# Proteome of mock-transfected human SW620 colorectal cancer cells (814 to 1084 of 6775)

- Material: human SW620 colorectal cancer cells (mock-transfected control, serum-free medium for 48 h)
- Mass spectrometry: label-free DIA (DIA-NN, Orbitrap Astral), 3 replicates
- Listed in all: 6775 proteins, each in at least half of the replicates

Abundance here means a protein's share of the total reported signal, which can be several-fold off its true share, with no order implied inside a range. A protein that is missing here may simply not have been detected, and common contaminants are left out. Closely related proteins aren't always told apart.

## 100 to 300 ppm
Gene,Protein name
ABCF1,ATP-binding cassette sub-family F member 1
ABCF2,ATP-binding cassette sub-family F member 2
ACADVL,"Very long-chain specific acyl-CoA dehydrogenase, mitochondrial"
ACOT1,Acyl-coenzyme A thioesterase 1
ACOT9,"Acyl-coenzyme A thioesterase 9, mitochondrial"
ACTR1A,Alpha-centractin
ADGRG1,Adhesion G-protein coupled receptor G1
ADK,Adenosine kinase
ADSL,Adenylosuccinate lyase
ADSS2,Adenylosuccinate synthetase isozyme 2
AHCYL1,S-adenosylhomocysteine hydrolase-like protein 1
AIMP1,Aminoacyl tRNA synthase complex-interacting multifunctional protein 1
AIP,AH receptor-interacting protein
AK3,"GTP:AMP phosphotransferase AK3, mitochondrial"
AKR1C3,Aldo-keto reductase family 1 member C3
ALDH18A1,Delta-1-pyrroline-5-carboxylate synthase
ALDH1B1,"Aldehyde dehydrogenase X, mitochondrial"
AP1G1,AP-1 complex subunit gamma-1
AP2B1,AP-2 complex subunit beta
AP2M1,AP-2 complex subunit mu
AP2S1,AP-2 complex subunit sigma
ARL3,ADP-ribosylation factor-like protein 3
ARPC1B,Actin-related protein 2/3 complex subunit 1B
ASPH,Aspartyl/asparaginyl beta-hydroxylase
ATP5ME,"ATP synthase F(0) complex subunit e, mitochondrial"
ATP6V0D1,V-type proton ATPase subunit d 1
ATP6V1A,V-type proton ATPase catalytic subunit A
ATP6V1E1,V-type proton ATPase subunit E 1
ATXN2L,Ataxin-2-like protein
BYSL,Bystin
CAD,Multifunctional protein CAD
CALU,Calumenin
CARS2,"Probable cysteine--tRNA ligase, mitochondrial"
CAST,Calpastatin
CCAR1,Cell division cycle and apoptosis regulator protein 1
CCDC47,PAT complex subunit CCDC47
CDC5L,Cell division cycle 5-like protein
CDK6,Cyclin-dependent kinase 6
CHD4,Chromodomain-helicase-DNA-binding protein 4
CMC2,COX assembly mitochondrial protein 2 homolog
CNDP2,Cytosolic non-specific dipeptidase
COPB2,Coatomer subunit beta'
COPS2,COP9 signalosome complex subunit 2
COPS3,COP9 signalosome complex subunit 3
CORO1B,Coronin-1B
COTL1,Coactosin-like protein
CPNE3,Copine-3
CPT1A,"Carnitine O-palmitoyltransferase 1, liver isoform"
CREB1,Cyclic AMP-responsive element-binding protein 1
CTNNA1,Catenin alpha-1
CTSB,Cathepsin B
CTSC,Dipeptidyl peptidase 1
CUL5,Cullin-5
CYRIB,CYFIP-related Rac1 interactor B
DAD1,Dolichyl-diphosphooligosaccharide--protein glycosyltransferase subunit DAD1
DCXR,L-xylulose reductase
DDX23,Probable ATP-dependent RNA helicase DDX23
DDX42,ATP-dependent RNA helicase DDX42
DDX46,Probable ATP-dependent RNA helicase DDX46
DDX47,Probable ATP-dependent RNA helicase DDX47
DIS3,Exosome complex exonuclease RRP44
DKC1,H/ACA ribonucleoprotein complex subunit DKC1
DNAJB1,DnaJ homolog subfamily B member 1
DNAJB11,DnaJ homolog subfamily B member 11
DNAJC7,DnaJ homolog subfamily C member 7
DNM1L,Dynamin-1-like protein
DNM2,Dynamin-2
DPYSL3,Dihydropyrimidinase-related protein 3
DTYMK,Thymidylate kinase
EDC4,Enhancer of mRNA-decapping protein 4
EEF1A2,Elongation factor 1-alpha 2
EEF1E1,Eukaryotic translation elongation factor 1 epsilon-1
EHD4,EH domain-containing protein 4
EIF4E,Eukaryotic translation initiation factor 4E
ENSA,Alpha-endosulfine
EPB41L2,Band 4.1-like protein 2
EPHA2,Ephrin type-A receptor 2
ERP44,Endoplasmic reticulum resident protein 44
EXOSC10,Exosome complex component 10
FAM50A,Protein FAM50A
FKBP10,Peptidyl-prolyl cis-trans isomerase FKBP10
FKBP1A,Peptidyl-prolyl cis-trans isomerase FKBP1A
FRYL,Protein furry homolog-like
G6PD,Glucose-6-phosphate 1-dehydrogenase
GCC1,GRIP and coiled-coil domain-containing protein 1
GGH,Gamma-glutamyl hydrolase
GLG1,Golgi apparatus protein 1
GLS,"Glutaminase kidney isoform, mitochondrial"
GNAS,Guanine nucleotide-binding protein G(s) subunit alpha isoforms XLas
GNL3,Guanine nucleotide-binding protein-like 3
GNPDA1,Glucosamine-6-phosphate deaminase 1
GORASP2,Golgi reassembly-stacking protein 2
GPRC5A,Retinoic acid-induced protein 3
GPS1,COP9 signalosome complex subunit 1
GRB2,Growth factor receptor-bound protein 2
GRPEL1,"GrpE protein homolog 1, mitochondrial"
GTF2I,General transcription factor II-I
HEXA,Beta-hexosaminidase subunit alpha
HEXB,Beta-hexosaminidase subunit beta
HK2,Hexokinase-2
HNRNPH2,Heterogeneous nuclear ribonucleoprotein H2
HNRNPUL1,Heterogeneous nuclear ribonucleoprotein U-like protein 1
HP1BP3,Heterochromatin protein 1-binding protein 3
HSPBP1,Hsp70-binding protein 1
HUWE1,E3 ubiquitin-protein ligase HUWE1
IARS2,"Isoleucine--tRNA ligase, mitochondrial"
IGBP1,Immunoglobulin-binding protein 1
IGF2BP2,Insulin-like growth factor 2 mRNA-binding protein 2
IMPA1,Inositol monophosphatase 1
ITGA6,Integrin alpha-6
LANCL1,Glutathione S-transferase LANCL1
LAP3,Cytosol aminopeptidase
LARP1,La-related protein 1
LBR,Delta(14)-sterol reductase LBR
LETM1,Mitochondrial proton/calcium exchanger protein
LGALS3,Galectin-3
LONP1,"Lon protease homolog, mitochondrial"
LRRC40,Leucine-rich repeat-containing protein 40
LRRC47,Leucine-rich repeat-containing protein 47
LRRK1,Leucine-rich repeat serine/threonine-protein kinase 1
LYAR,Cell growth-regulating nucleolar protein
LYPLA1,Acyl-protein thioesterase 1
MAGT1,Dolichyl-diphosphooligosaccharide--protein glycosyltransferase subunit MAGT1
MAP4,Microtubule-associated protein 4
MAPK1,Mitogen-activated protein kinase 1
MAT2B,Methionine adenosyltransferase 2 subunit beta
MESD,LRP chaperone MESD
METAP2,Methionine aminopeptidase 2
MGST1,Microsomal glutathione S-transferase 1
MOB1B/MOB1A,MOB kinase activator 1B
MRPL11,Large ribosomal subunit protein uL11m
MRPL37,Large ribosomal subunit protein mL37
MRPL45,Large ribosomal subunit protein mL45
MRPS22,Small ribosomal subunit protein mS22
MRPS26,Small ribosomal subunit protein mS26
MRPS5,Small ribosomal subunit protein uS5m
MRTO4,mRNA turnover protein 4 homolog
MSH2,DNA mismatch repair protein Msh2
MSH6,DNA mismatch repair protein Msh6
MTDH,Protein LYRIC
MTHFD2,"Bifunctional methylenetetrahydrofolate dehydrogenase/cyclohydrolase, mitochondrial"
NAA50,N-alpha-acetyltransferase 50
NAE1,NEDD8-activating enzyme E1 regulatory subunit
NDUFA13,NADH dehydrogenase [ubiquinone] 1 alpha subcomplex subunit 13
NDUFA4,Cytochrome c oxidase subunit NDUFA4
NDUFAF2,NADH dehydrogenase [ubiquinone] 1 alpha subcomplex assembly factor 2
NDUFB3,NADH dehydrogenase [ubiquinone] 1 beta subcomplex subunit 3
NDUFS3,"NADH dehydrogenase [ubiquinone] iron-sulfur protein 3, mitochondrial"
NEDD8,Ubiquitin-like protein NEDD8
NHERF1,Na(+)/H(+) exchange regulatory cofactor NHE-RF1
NIP7,60S ribosome subunit biogenesis protein NIP7 homolog
NOC3L,Nucleolar complex protein 3 homolog
NUDT4,Diphosphoinositol polyphosphate phosphohydrolase 2
NUP205,Nuclear pore complex protein Nup205
OAT,"Ornithine aminotransferase, mitochondrial"
OCIAD1,OCIA domain-containing protein 1
OSBP,Oxysterol-binding protein 1
PAIP1,Polyadenylate-binding protein-interacting protein 1
PAM16,Mitochondrial import inner membrane translocase subunit TIM16
PCK2,"Phosphoenolpyruvate carboxykinase [GTP], mitochondrial"
PCMT1,Protein-L-isoaspartate(D-aspartate) O-methyltransferase
PCYT1A,Choline-phosphate cytidylyltransferase A
PFKM,"ATP-dependent 6-phosphofructokinase, muscle type"
PGLS,6-phosphogluconolactonase
PHF5A,PHD finger-like domain-containing protein 5A
PHF6,PHD finger protein 6
PIN4,Peptidyl-prolyl cis-trans isomerase NIMA-interacting 4
PITPNA,Phosphatidylinositol transfer protein alpha isoform
PLS1,Plastin-1
PNPT1,"Polyribonucleotide nucleotidyltransferase 1, mitochondrial"
PPM1G,Protein phosphatase 1G
PPP1CB,Serine/threonine-protein phosphatase PP1-beta catalytic subunit
PRKAR2A,cAMP-dependent protein kinase type II-alpha regulatory subunit
PRMT5,Protein arginine N-methyltransferase 5
PRPF31,U4/U6 small nuclear ribonucleoprotein Prp31
PRPF40A,Pre-mRNA-processing factor 40 homolog A
PRPF6,Pre-mRNA-processing factor 6
PSMB5,Proteasome subunit beta type-5
PSMC6,26S proteasome regulatory subunit 10B
PSMD4,26S proteasome non-ATPase regulatory subunit 4
PSMF1,Proteasome inhibitor PI31 subunit
PYGL,"Glycogen phosphorylase, liver form"
RAB10,Ras-related protein Rab-10
RABL3,Rab-like protein 3
RAE1,mRNA export factor RAE1
RALB,Ras-related protein Ral-B
RBM39,RNA-binding protein 39
RBM4,RNA-binding protein 4
RELA,Transcription factor p65
RNMT,mRNA cap guanine-N(7) methyltransferase
RPA2,Replication protein A 32 kDa subunit
RPL18A,Large ribosomal subunit protein eL20
RPL19,Large ribosomal subunit protein eL19
RPL35A,Large ribosomal subunit protein eL33
RPL36AL,Ribosomal protein eL42-like
RRM1,Ribonucleoside-diphosphate reductase large subunit
RTN4,Reticulon-4
RTRAF,"RNA transcription, translation and transport factor protein"
SAMM50,Sorting and assembly machinery component 50 homolog
SAP18,Histone deacetylase complex subunit SAP18
SART1,U4/U6.U5 tri-snRNP-associated protein 1
SCARB2,Lysosome membrane protein 2
SCRIB,Protein scribble homolog
SCRN1,Secernin-1
SDHB,"Succinate dehydrogenase [ubiquinone] iron-sulfur subunit, mitochondrial"
SEC22B,Vesicle-trafficking protein SEC22b
SEC23B,Protein transport protein Sec23B
SEC24C,Protein transport protein Sec24C
SEC31A,Protein transport protein Sec31A
SEPTIN2,Septin-2
SF3A2,Splicing factor 3A subunit 2
SF3A3,Splicing factor 3A subunit 3
SFXN3,Sideroflexin-3
SH2D3A,SH2 domain-containing protein 3A
SH3BGRL3,SH3 domain-binding glutamic acid-rich-like protein 3
SLC25A12,"Electrogenic aspartate/glutamate antiporter SLC25A12, mitochondrial"
SLC25A13,"Electrogenic aspartate/glutamate antiporter SLC25A13, mitochondrial"
SLC38A5,Sodium-coupled neutral amino acid transporter 5
SLC7A5,Large neutral amino acids transporter small subunit 1
SMC3,Structural maintenance of chromosomes protein 3
SMC4,Structural maintenance of chromosomes protein 4
SMTN,Smoothelin
SNRNP40,U5 small nuclear ribonucleoprotein 40 kDa protein
SNRPB,Small nuclear ribonucleoprotein-associated proteins B and B'
SNX12,Sorting nexin-12
SRP68,Signal recognition particle subunit SRP68
SRP72,Signal recognition particle subunit SRP72
SRRM1,Serine/arginine repetitive matrix protein 1
SRRM2,Serine/arginine repetitive matrix protein 2
SRSF11,Serine/arginine-rich splicing factor 11
SRSF5,Serine/arginine-rich splicing factor 5
SRSF9,Serine/arginine-rich splicing factor 9
STK24,Serine/threonine-protein kinase 24
SUCLA2,"Succinate--CoA ligase [ADP-forming] subunit beta, mitochondrial"
SUMO1,Small ubiquitin-related modifier 1
SYNGR2,Synaptogyrin-2
TBCB,Tubulin-folding cofactor B
TBL2,Transducin beta-like protein 2
TECR,Very-long-chain enoyl-CoA reductase
THRAP3,Thyroid hormone receptor-associated protein 3
THYN1,Thymocyte nuclear protein 1
TIPRL,TIP41-like protein
TKFC,Triokinase/FMN cyclase
TLN1,Talin-1
TM9SF3,Transmembrane 9 superfamily member 3
TMED4,Transmembrane emp24 domain-containing protein 4
TMED5,Transmembrane emp24 domain-containing protein 5
TMEM43,Transmembrane protein 43
TMT1B,Thiol S-methyltransferase TMT1B
TNPO1,Transportin-1
TOMM70,Mitochondrial import receptor subunit TOM70
TOR3A,Torsin-3A
TPD52L2,Tumor protein D54
TPM1,Tropomyosin alpha-1 chain
TPP2,Tripeptidyl-peptidase 2
TPR,Nucleoprotein TPR
TRMT10C,tRNA methyltransferase 10 homolog C
TSR1,Pre-rRNA-processing protein TSR1 homolog
TXNDC17,Thioredoxin domain-containing protein 17
TXNL1,Thioredoxin-like protein 1
TXNRD1,"Thioredoxin reductase 1, cytoplasmic"
UGP2,UTP--glucose-1-phosphate uridylyltransferase
UPF1,Regulator of nonsense transcripts 1
UQCRFS1,"Cytochrome b-c1 complex subunit Rieske, mitochondrial"
VAC14,Protein VAC14 homolog
VARS1,Valine--tRNA ligase
VBP1,Prefoldin subunit 3
VPS35,Vacuolar protein sorting-associated protein 35
WBP11,WW domain-binding protein 11
YTHDF3,YTH domain-containing family protein 3
ZRANB2,Zinc finger Ran-binding domain-containing protein 2